Saccharomyces cerevisiae IDS2 (IME2-dependent-signaling protein)

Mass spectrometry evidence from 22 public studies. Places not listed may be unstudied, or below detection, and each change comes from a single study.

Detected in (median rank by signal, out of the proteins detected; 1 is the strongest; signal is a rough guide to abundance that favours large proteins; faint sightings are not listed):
- cultured cells  rank 2200 of 3900 (16 studies, middle half 1900 to 2700)

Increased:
- nitrogen limitation (C/N 50) vs carbon limitation — Saccharomyces cerevisiae chemostat cultures at dilution rate 0.2 per hour — 1.4× (n=2)
- 10 h vs 0 h in sporulation medium — diploid SK1 budding yeast cells — 2.1× (n=3)

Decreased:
- 2 h recovery vs YPE growth, wild type — Saccharomyces cerevisiae cells — 2× (n=3)

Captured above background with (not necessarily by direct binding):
- HA-PUB1 WT pull-down vs background control pull-down — anti-HA pull-downs from Saccharomyces cerevisiae cell lysates — 3.3× (n=5)

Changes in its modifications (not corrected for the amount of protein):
- S122 phosphorylation (P46958): starvation vs exponential growth — Saccharomyces cerevisiae BY4741 cells — 2.8× lower (n=2)
- S130 phosphorylation (P46958): 8 days of starvation vs exponential growth, both untreated — Saccharomyces cerevisiae cells grown in SD medium — 2.8× lower (n=3)
- S136 phosphorylation (P46958): starvation vs exponential growth — Saccharomyces cerevisiae BY4741 cells — 3.3× higher (n=2)
- S147 phosphorylation (P46958): nitrogen starvation vs exponential growth, wild type — Saccharomyces cerevisiae wild-type cells grown in synthetic dextrose complete medium — 3.8× lower (n=6)
- S147 phosphorylation (P46958): starvation vs exponential growth — Saccharomyces cerevisiae BY4741 cells — 2× higher (n=2)
- S148 phosphorylation (P46958): 8 days of starvation vs exponential growth, both untreated — Saccharomyces cerevisiae cells grown in SD medium — 2.8× higher (n=3)
- S148 phosphorylation (P46958): nitrogen starvation vs exponential growth, wild type — Saccharomyces cerevisiae wild-type cells grown in synthetic dextrose complete medium — 1.6× higher (n=6)
- S23 phosphorylation (P46958): nitrogen starvation vs exponential growth, wild type — Saccharomyces cerevisiae wild-type cells grown in synthetic dextrose complete medium — 2× lower (n=6)
- S81 phosphorylation (P46958): nitrogen starvation vs exponential growth, wild type — Saccharomyces cerevisiae wild-type cells grown in synthetic dextrose complete medium — 2× lower (n=6)